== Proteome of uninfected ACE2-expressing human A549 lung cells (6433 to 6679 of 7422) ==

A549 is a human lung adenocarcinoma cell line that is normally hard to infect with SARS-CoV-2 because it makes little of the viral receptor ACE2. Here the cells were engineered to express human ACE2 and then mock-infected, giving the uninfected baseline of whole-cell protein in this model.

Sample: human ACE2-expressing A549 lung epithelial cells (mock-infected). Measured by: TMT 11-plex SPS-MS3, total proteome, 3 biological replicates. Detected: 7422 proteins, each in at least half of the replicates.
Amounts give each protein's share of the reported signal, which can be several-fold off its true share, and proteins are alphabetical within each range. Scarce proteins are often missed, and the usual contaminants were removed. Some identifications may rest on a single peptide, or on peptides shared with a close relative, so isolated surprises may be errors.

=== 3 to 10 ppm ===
ADAM15 (Disintegrin and metalloproteinase domain-containing protein 15)
ADIPOR1 (Adiponectin receptor protein 1)
AGGF1 (Angiogenic factor with G patch and FHA domains 1)
AGPAT2 (1-acyl-sn-glycerol-3-phosphate acyltransferase beta)
AKAP11 (A-kinase anchor protein 11)
ALG9 (Alpha-1,2-mannosyltransferase ALG9)
ALKBH6 (Probable RNA/DNA demethylase ALKBH6)
ANAPC10 (Anaphase-promoting complex subunit 10)
ANKIB1 (Ankyrin repeat and IBR domain-containing protein 1)
ANKRD2 (Ankyrin repeat domain-containing protein 2)
ANKS6 (Ankyrin repeat and SAM domain-containing protein 6)
AP1S2 (AP-1 complex subunit sigma-2)
AP5Z1 (AP-5 complex subunit zeta-1)
ARSD (Arylsulfatase D)
ATAD5 (ATPase family AAA domain-containing protein 5)
ATG101 (Autophagy-related protein 101)
ATP2C2 (Calcium-transporting ATPase type 2C member 2)
ATP8B2 (Phospholipid-transporting ATPase ID)
B4GALT3 (Beta-1,4-galactosyltransferase 3)
BACH1 (Transcription regulator protein BACH1)
BAZ2B (Bromodomain adjacent to zinc finger domain protein 2B)
BCL2L12 (Bcl-2-like protein 12)
BTN2A1 (Butyrophilin subfamily 2 member A1)
C2CD2 (C2 domain-containing protein 2)
C4A (Complement C4-A)
C4BPA (C4b-binding protein alpha chain)
C6orf120 (UPF0669 protein C6orf120)
CAMSAP3 (Calmodulin-regulated spectrin-associated protein 3)
CCDC127 (Coiled-coil domain-containing protein 127)
CCDC60 (Coiled-coil domain-containing protein 60)
CCNDBP1 (Cyclin-D1-binding protein 1)
CDKAL1 (Threonylcarbamoyladenosine tRNA methylthiotransferase)
CDR2 (Cerebellar degeneration-related protein 2)
CENPH (Centromere protein H)
CENPT (Centromere protein T)
CEP76 (Centrosomal protein of 76 kDa)
CEP85 (Centrosomal protein of 85 kDa)
CFH (Complement factor H)
CGAS (Cyclic GMP-AMP synthase)
CLDN3 (Claudin-3)
CLK4 (Dual specificity protein kinase CLK4)
CLSPN (Claspin)
CNNM1 (Metal transporter CNNM1)
CNOT6L (CCR4-NOT transcription complex subunit 6-like)
COQ8A (Atypical kinase COQ8A, mitochondrial)
CORO1A (Coronin-1A)
CPM (Carboxypeptidase M)
CRABP2 (Cellular retinoic acid-binding protein 2)
CRACD (Capping protein-inhibiting regulator of actin dynamics)
CRADD (Death domain-containing protein CRADD)
CSF2RA (Granulocyte-macrophage colony-stimulating factor receptor subunit alpha)
CUL7 (Cullin-7)
CUSTOS (Protein CUSTOS)
DCLK2 (Serine/threonine-protein kinase DCLK2)
DDX59 (Probable ATP-dependent RNA helicase DDX59)
DENND1A (DENN domain-containing protein 1A)
DENND5A (DENN domain-containing protein 5A)
DHX35 (Probable ATP-dependent RNA helicase DHX35)
DOP1A (Protein DOP1A)
DYNC2I2 (Cytoplasmic dynein 2 intermediate chain 2)
EFCAB7 (EF-hand calcium-binding domain-containing protein 7)
EFNA1 (Ephrin-A1)
EID2 (EP300-interacting inhibitor of differentiation 2)
ELP6 (Elongator complex protein 6)
EML6 (Echinoderm microtubule-associated protein-like 6)
EPB41L4A (Band 4.1-like protein 4A)
EYA4 (Protein phosphatase EYA4)
FAM168A (Protein FAM168A)
FAM241A (Uncharacterized protein FAM241A)
FANCB (Fanconi anemia group B protein)
FBH1 (F-box DNA helicase 1)
FBXL17 (F-box/LRR-repeat protein 17)
FBXO17 (F-box only protein 17)
FBXO2 (F-box only protein 2)
FGD1 (FYVE, RhoGEF and PH domain-containing protein 1)
FHIP1B (FHF complex subunit HOOK-interacting protein 1B)
FOXA1 (Hepatocyte nuclear factor 3-alpha)
FOXA2 (Hepatocyte nuclear factor 3-beta)
FOXJ3 (Forkhead box protein J3)
FOXRED2 (FAD-dependent oxidoreductase domain-containing protein 2)
FRA10AC1 (Protein FRA10AC1)
FRAS1 (Extracellular matrix organizing protein FRAS1)
FRMD4A (FERM domain-containing protein 4A)
FRMPD3 (FERM and PDZ domain-containing protein 3)
FRY (Protein furry homolog)
FZD7 (Frizzled-7)
GABRA5 (Gamma-aminobutyric acid receptor subunit alpha-5)
GAMT (Guanidinoacetate N-methyltransferase)
GFOD1 (Glucose-fructose oxidoreductase domain-containing protein 1)
GGCX (Vitamin K-dependent gamma-carboxylase)
GLT8D1 (Glycosyltransferase 8 domain-containing protein 1)
GPCPD1 (Glycerophosphocholine phosphodiesterase GPCPD1)
GPN3 (GPN-loop GTPase 3)
GPR180 (Integral membrane protein GPR180)
GRPEL2 (GrpE protein homolog 2, mitochondrial)
GSE1 (Genetic suppressor element 1)
GSTM4 (Glutathione S-transferase Mu 4)
GTF2H3 (General transcription factor IIH subunit 3)
GVINP1 (Interferon-induced very large GTPase 1)
HAUS4 (HAUS augmin-like complex subunit 4)
HLA-B (HLA class I histocompatibility antigen, B alpha chain)
IFFO1 (Non-homologous end joining factor IFFO1)
IFT57 (Intraflagellar transport protein 57 homolog)
ILRUN (Protein ILRUN)
ING2 (Inhibitor of growth protein 2)
ING4 (Inhibitor of growth protein 4)
IQCJ-SCHIP1 (IQCJ-SCHIP1 readthrough transcript protein)
ISCA1 (Iron-sulfur cluster assembly 1 homolog, mitochondrial)
ITGA1 (Integrin alpha-1)
ITGB1BP1 (Integrin beta-1-binding protein 1)
JMY (Junction-mediating and -regulatory protein)
KBTBD4 (Kelch repeat and BTB domain-containing protein 4)
KCTD1 (BTB/POZ domain-containing protein KCTD1)
KIAA0753 (Protein moonraker)
KIF5C (Kinesin heavy chain isoform 5C)
LCP1 (Plastin-2)
LENG1 (Leukocyte receptor cluster member 1)
LIN9 (Protein lin-9 homolog)
LRCH4 (Leucine-rich repeat and calponin homology domain-containing protein 4)
LRRCC1 (Leucine-rich repeat and coiled-coil domain-containing protein 1)
LYRM1 (LYR motif-containing protein 1)
LYRM7 (Complex III assembly factor LYRM7)
MAP2 (Microtubule-associated protein 2)
MAP3K21 (Mitogen-activated protein kinase kinase kinase 21)
MAP3K5 (Mitogen-activated protein kinase kinase kinase 5)
MARF1 (Meiosis regulator and mRNA stability factor 1)
MBLAC2 (Acyl-coenzyme A thioesterase MBLAC2)
MED11 (Mediator of RNA polymerase II transcription subunit 11)
MED20 (Mediator of RNA polymerase II transcription subunit 20)
MEGF8 (Multiple epidermal growth factor-like domains protein 8)
METTL8 (tRNA N(3)-cytidine methyltransferase METTL8, mitochondrial)
MFSD1 (Lysosomal dipeptide transporter MFSD1)
MIER1 (Mesoderm induction early response protein 1)
MITD1 (MIT domain-containing protein 1)
MPLKIP (M-phase-specific PLK1-interacting protein)
MRM2 (rRNA methyltransferase 2, mitochondrial)
MTFR1 (Mitochondrial fission regulator 1)
MVB12B (Multivesicular body subunit 12B)
MYO15A (Unconventional myosin-XV)
N4BP2 (NEDD4-binding protein 2)
NAGA (Alpha-N-acetylgalactosaminidase)
NBR1 (Next to BRCA1 gene 1 protein)
NDEL1 (Nuclear distribution protein nudE-like 1)
NECTIN3 (Nectin-3)
NEK1 (Serine/threonine-protein kinase Nek1)
NOL12 (Nucleolar protein 12)
NR2F2 (COUP transcription factor 2)
NSMAF (Protein FAN)
NSUN6 (tRNA (cytosine(72)-C(5))-methyltransferase NSUN6)
OPHN1 (Oligophrenin-1)
ORMDL3 (ORM1-like protein 3)
PABPN1 (Polyadenylate-binding protein 2)
PARP16 (Protein mono-ADP-ribosyltransferase PARP16)
PCBD1 (Pterin-4-alpha-carbinolamine dehydratase)
PCDHA1 (Protocadherin alpha-1)
PCGF6 (Polycomb group RING finger protein 6)
PCMTD1 (Protein-L-isoaspartate O-methyltransferase domain-containing protein 1)
PCSK9 (Proprotein convertase subtilisin/kexin type 9)
PDE6C (Cone cGMP-specific 3',5'-cyclic phosphodiesterase subunit alpha')
PEX26 (Peroxisome assembly protein 26)
PHLDA3 (Pleckstrin homology-like domain family A member 3)
PIKFYVE (1-phosphatidylinositol 3-phosphate 5-kinase)
PIP4P1 (Type 1 phosphatidylinositol 4,5-bisphosphate 4-phosphatase)
PKD1L2 (Polycystin-1-like protein 2)
PMS1 (PMS1 protein homolog 1)
POLK (DNA polymerase kappa)
PROS1 (Vitamin K-dependent protein S)
PWWP2A (PWWP domain-containing protein 2A)
R3HDM1 (R3H domain-containing protein 1)
RAD54B (DNA repair and recombination protein RAD54B)
RASSF2 (Ras association domain-containing protein 2)
RASSF4 (Ras association domain-containing protein 4)
RCE1 (CAAX prenyl protease 2)
RELL1 (RELT-like protein 1)
RFX1 (MHC class II regulatory factor RFX1)
RILPL1 (RILP-like protein 1)
RINT1 (RAD50-interacting protein 1)
RLF (Zinc finger protein Rlf)
RLIM (E3 ubiquitin-protein ligase RLIM)
RMI1 (RecQ-mediated genome instability protein 1)
RNF135 (E3 ubiquitin-protein ligase RNF135)
RRAD (GTP-binding protein RAD)
RSPRY1 (RING finger and SPRY domain-containing protein 1)
SAP30L (Histone deacetylase complex subunit SAP30L)
SASH1 (SAM and SH3 domain-containing protein 1)
SDC4 (Syndecan-4)
SDCCAG8 (Serologically defined colon cancer antigen 8)
SFXN4 (Sideroflexin-4)
SH3BP5L (SH3 domain-binding protein 5-like)
SLC2A6 (Solute carrier family 2, facilitated glucose transporter member 6)
SLC35A4 (SLC35A4 upstream open reading frame protein)
SLC35E3 (Solute carrier family 35 member E3)
SLC44A2 (Choline transporter-like protein 2)
SMARCAL1 (SWI/SNF-related matrix-associated actin-dependent regulator of chromatin subfamily A-like protein 1)
SMIM26 (Small integral membrane protein 26)
SMPD1 (Sphingomyelin phosphodiesterase)
SOCS6 (Suppressor of cytokine signaling 6)
SOWAHC (Ankyrin repeat domain-containing protein SOWAHC)
SOX4 (Transcription factor SOX-4)
STRADA (STE20-related kinase adapter protein alpha)
STX10 (Syntaxin-10)
STXBP5 (Syntaxin-binding protein 5)
SUPT7L (STAGA complex 65 subunit gamma)
SYNGR3 (Synaptogyrin-3)
SYNJ1 (Synaptojanin-1)
TAF12 (Transcription initiation factor TFIID subunit 12)
TAF9B (Transcription initiation factor TFIID subunit 9B)
TCEA3 (Transcription elongation factor A protein 3)
TERF1 (Telomeric repeat-binding factor 1)
TESC (Calcineurin B homologous protein 3)
TGFB1 (Transforming growth factor beta-1 proprotein)
TGFBRAP1 (Transforming growth factor-beta receptor-associated protein 1)
TIGD5 (Tigger transposable element-derived protein 5)
TLE3 (Transducin-like enhancer protein 3)
TMEM184B (Transmembrane protein 184B)
TMEM41A (Transmembrane protein 41A)
TMEM9B (Transmembrane protein 9B)
TMUB2 (Transmembrane and ubiquitin-like domain-containing protein 2)
TNC (Tenascin)
TNFRSF12A (Tumor necrosis factor receptor superfamily member 12A)
TPRG1L (Tumor protein p63-regulated gene 1-like protein)
TRAPPC9 (Trafficking protein particle complex subunit 9)
TRIT1 (tRNA dimethylallyltransferase)
TSNAXIP1 (Translin-associated factor X-interacting protein 1)
TSPAN13 (Tetraspanin-13)
TTC33 (Tetratricopeptide repeat protein 33)
TTC7A (Tetratricopeptide repeat protein 7A)
UBE2G2 (Ubiquitin-conjugating enzyme E2 G2)
UBE2Q2 (Ubiquitin-conjugating enzyme E2 Q2)
UNC93B1 (Protein unc-93 homolog B1)
USP9Y (Ubiquitin carboxyl-terminal hydrolase 9Y)
VAMP3 (Vesicle-associated membrane protein 3)
VRK3 (Serine/threonine-protein kinase VRK3)
WWC1 (Protein KIBRA)
WWC2 (Protein WWC2)
WWOX (WW domain-containing oxidoreductase)
XPO6 (Exportin-6)
YDJC (Carbohydrate deacetylase)
ZCCHC3 (Zinc finger CCHC domain-containing protein 3)
ZEB1 (Zinc finger E-box-binding homeobox 1)
ZER1 (Protein zer-1 homolog)
ZHX1 (Zinc fingers and homeoboxes protein 1)
ZHX2 (Zinc fingers and homeoboxes protein 2)
ZNF143 (Zinc finger protein 143)
ZNF260 (Zinc finger protein 260)
ZNF646 (Zinc finger protein 646)
ZWINT (Outer kinetochore KNL1 complex subunit ZWINT)